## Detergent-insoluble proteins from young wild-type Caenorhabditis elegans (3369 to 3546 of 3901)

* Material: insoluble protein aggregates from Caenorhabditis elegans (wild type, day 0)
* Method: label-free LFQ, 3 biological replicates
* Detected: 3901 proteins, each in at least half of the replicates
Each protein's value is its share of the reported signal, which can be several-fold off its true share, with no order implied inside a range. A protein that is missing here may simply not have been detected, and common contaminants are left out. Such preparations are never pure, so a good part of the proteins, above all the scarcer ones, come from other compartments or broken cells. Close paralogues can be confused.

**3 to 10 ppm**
P-type domain-containing protein (aagr-1); Acyl-CoA-binding domain-containing protein 6 (acbp-5); ALG-1 (ain-2); AIP/AIPL N-terminal FKBP-type PPIase domain-containing protein (aipr-1); UDP-N-acetylglucosamine transferase subunit ALG14 (algn-14); Arginyl-tRNA--protein transferase 1 (ate-1); Uncharacterized protein B0252.5 (B0252.5); PapD_N domain-containing protein (B0273.1); Uncharacterized protein B0310.1 (B0310.1); F-box domain-containing protein (B0393.3); Bypass of Response to Pheromone in yeast (brp-1); SCP domain-containing protein (C04C11.1); mannose-6-phosphate isomerase (C05C8.7); Major facilitator superfamily (MFS) profile domain-containing protein (C06H5.6); AAA+ ATPase domain-containing protein (C10G11.8); Probable tRNA (uracil-O(2)-)-methyltransferase (C23G10.7); Methyltransferase BUD23 (C27F2.4); protein-disulfide reductase (C30H6.8); CCDC93 N-terminal domain-containing protein (C31E10.6); UPF0462 protein C4orf33 homolog (C33A12.3); Protein HTATIP2 (C33F10.14); 37S ribosomal protein S25, mitochondrial (C38C3.3); Flavin-containing monooxygenase (C46H11.2); RNA-binding S4 domain-containing protein (C47B2.9); Reticulocalbin-3 (calu-1); Conserved Cysteine/Glycine domain protein (ccg-1); Vacuolar fusion protein CCZ1 homolog (ccz-1); Cyclin-dependent kinase 2 (cdk-2); mRNA-capping enzyme (cel-1).
DeHydrogenases, Short chain (CELE_DC2.5); ZZ-type domain-containing protein (CELE_F02C12.1); Protein kinase domain-containing protein (CELE_F14B8.5); protein-disulfide reductase (CELE_F17B5.1); Transmembrane protein (CELE_F17H10.2); Multicopper oxidase (CELE_F21D5.3); CXXC-type domain-containing protein (CELE_F36A2.14); SGNH_hydro domain-containing protein (CELE_F36A2.9); GATOR2 complex protein MIO zinc-ribbon like domain-containing protein (CELE_F39C12.1); Major sperm protein (CELE_F42A9.7); Tr-type G domain-containing protein (CELE_F46B6.6); Protein SZT2 (CELE_F54B3.1); VWFD domain-containing protein (CELE_M01F1.8); Glycosyl hydrolase family 63 C-terminal domain-containing protein (CELE_R03E9.2); BTB domain-containing protein (CELE_R10E4.1); DUF2846 domain-containing protein (CELE_R148.3); T20D4.11-like domain-containing protein (CELE_T13F3.6); RNB domain-containing protein (CELE_W06E11.1); DUF4105 domain-containing protein (CELE_W10G11.19); LUC7 related splicing factor homolog (CELE_Y119D3B.12); Lipoprotein (CELE_Y43F8A.2); Geranylgeranyl transferase type-1 subunit beta (CELE_Y48E1B.3); HTH_40 domain-containing protein (CELE_Y50D4A.1); phosphorylase kinase (CELE_Y50D7A.3); Neuropeptide-Like Protein (CELE_Y53F4B.23); Protein KTI12 homolog (CELE_Y57G11C.43); BON domain-containing protein (CELE_Y71F9AR.4); AB hydrolase-1 domain-containing protein (CELE_Y73C8B.2); Selenoprotein F (CELE_Y76B12C.3).
DUF1248 domain-containing protein (CELE_ZK1248.5); RNA_ligase domain-containing protein (CELE_ZK287.7); S1 motif domain-containing protein (CELE_ZK973.1); CAF1B/HIR1 beta-propeller domain-containing protein (chaf-2); CID domain-containing protein 1 (cids-1); Cyclin-dependent kinases regulatory subunit (cks-1); Chloride channel protein (clh-5); Nematode cuticle collagen N-terminal domain-containing protein (col-143); Ubiquinone biosynthesis protein coq-4, mitochondrial (coq-4); 3'-5' exonuclease crn-4 (crn-4); Beta-catenin-like protein 1 N-terminal domain-containing protein (ctnb-1); Cyclin-H (cyh-1); CYtochrome P450 family (cyp-34a8); Probable ATP-dependent RNA helicase DHX35 homolog (ddx-35); Palmitoyltransferase (dhhc-6); DnaJ homolog subfamily B member 1 (dnj-1); J domain-containing protein (dnj-7); Nondiscriminating glutamyl-tRNA synthetase EARS2, mitochondrial (ears-2); 1-phosphatidylinositol 4,5-bisphosphate phosphodiesterase beta egl-8 (egl-8); DNA methyltransferase 1-associated protein 1 (ekl-4); Emerin homolog 1 (emr-1); ENTH domain-containing protein (epn-1); Cell division control protein 45 homolog (evl-18); Exonuclease 1 (exo-1); Ribosomal RNA-processing protein 43 (exos-8); Exosome complex component RRP45 (exos-9); Desumoylating isopeptidase 1 homolog (F36D4.5); Probable 3-hydroxyacyl-CoA dehydrogenase F54C8.1 (F54C8.1); Uncharacterized protein F54C8.7 (F54C8.7).
F-box domain-containing protein (fbxa-64); TLC domain-containing protein fld-1 (fld-1); Protein kinase domain-containing protein (frm-5.1); Alpha-galactosidase (gana-1); ZZ-type domain-containing protein (gldi-4); Putative glutaminase 2 (glna-2); Probable N-acetylgalactosaminyltransferase 7 (gly-7); Guanine nucleotide-binding protein alpha-12 subunit (gpa-12); G-protein regulator 2 (gpr-2/gpr-1); BSD domain-containing protein (gtf-2h1); Protein rogdi homolog (H14A12.3); Rap-GAP domain-containing protein (hgap-1); HORMA domain-containing protein (him-3); Amine oxidase domain-containing protein (hpo-15); Remorin_C domain-containing protein (hpo-32); Hypersensitive to pore-forming toxin protein 40 (hpo-40); RRM domain-containing protein (hrpc-1); Aminopeptidase P N-terminal domain-containing protein (icpp-55); PNPLA domain-containing protein (ipla-7); Lysine-specific demethylase 7 homolog (jmjd-1.2); Laminin subunit alpha lam-3 (lam-3); LIPaSe related (lips-6); Oxidation resistance protein 1 (lmd-3); Cuticle collagen lon-3 (lon-3); Lysosome-Related Organelle protein (lro-1); Leucine-rich repeat-containing protein 15-like (lron-2); LRRCT domain-containing protein (lron-8); U6 snRNA-associated Sm-like protein LSm6 (lsm-6); PCI domain-containing protein (mcm-3ap).
Alpha-tubulin N-acetyltransferase 1 (mec-17); Target of rapamycin complex subunit lst8 (mlst-8); Adenylyltransferase and sulfurtransferase MOCS3 (moc-3); Ribosome-recycling factor, mitochondrial (mrrf-1); MRG domain-containing protein (nhj-1); Nuclear hormone receptor family member nhr-49 (nhr-49); Polynucleotide 5'-hydroxyl-kinase nol-9 (nol-9); RanBP2-type domain-containing protein (npp-7); Nose resistant to fluoxetine protein 6 (nrf-6); NOT2/NOT3/NOT5 C-terminal domain-containing protein (ntl-2); Platelet-activating factor acetylhydrolase homolog 2 (paf-2); Progestin and adipoQ receptor-like protein 1 (paqr-1); Putative serine protease pcp-1 (pcp-1); MYND-type domain-containing protein (pdcd-2); DAO domain-containing protein (pdpr-1); Multidrug resistance protein pgp-1 (pgp-1); Histidine acid phosphatase (pho-14); phytanoyl-CoA dioxygenase (phyh-1); RNA/RNP complex-1-interacting phosphatase homolog (pir-1); Mitogen-activated protein kinase pmk-3 (pmk-3); Pantothenate kinase (pnk-1); DNA polymerase (pole-1); Pre-RNA processing 21 (prp-21); Pre-mRNA-processing factor 39 (prp-39); DNA replication complex GINS protein PSF3 (psf-3); Phosphatidylserine synthase (pssy-2); Putative 6-pyruvoyl tetrahydrobiopterin synthase (ptps-1); SSD domain-containing protein (ptr-21); Sulfhydryl oxidase (Q20063).
Putative tRNA (cytidine(32)/guanosine(34)-2'-O)-methyltransferase (R74.7); Ras-related protein Rab-35 (rab-35); DNA repair and recombination protein RAD54-like (rad-54.b); RRM domain-containing protein (rbm-28); RICTOR_N domain-containing protein (rict-1); Large ribosomal subunit protein uL5A (rpl-11.1); Peptidyl-prolyl cis-trans isomerase sig-7 (sig-7); MARVEL domain-containing protein (sph-1); Lysine-specific histone demethylase 1 (spr-5); Expressed conserved protein (spsp-1); ApaG domain-containing protein (tag-307); Transmembrane protein 65 (tag-321); WW domain-containing protein tag-325 (tag-325); Tyrosine aminotransferase (tatn-1); TBC1 domain family member 23 (tbc-1); Rab-GAP TBC domain-containing protein (tbc-9); Mitochondrial import receptor subunit TOM20 homolog (tomm-20); Trafficking protein particle complex subunit (trpp-1); Peptidase S1 domain-containing protein (try-14); Transthyretin-like family protein (ttr-59); ShKT domain-containing protein (tyr-2); glucuronosyltransferase (ugt-45); Putative UDP-glucuronosyltransferase ugt-48 (ugt-48); Putative UDP-glucuronosyltransferase ugt-50 (ugt-50); Protein unc-119 (unc-119); Transcription factor unc-37 (unc-37); Ubiquitin carboxyl-terminal hydrolase usp-48 (usp-48); JmjC domain-containing protein (utx-1); Vacuolar protein sorting-associated protein 11 homolog (vps-11).
Serine/threonine-protein kinase WNK (wnk-1); Enoyl-[acyl-carrier-protein] reductase, mitochondrial (Y48A6B.9); Probable RNA 3'-terminal phosphate cyclase-like protein (ZK1127.5); Translation factor GUF1 homolog, mitochondrial (ZK1236.1).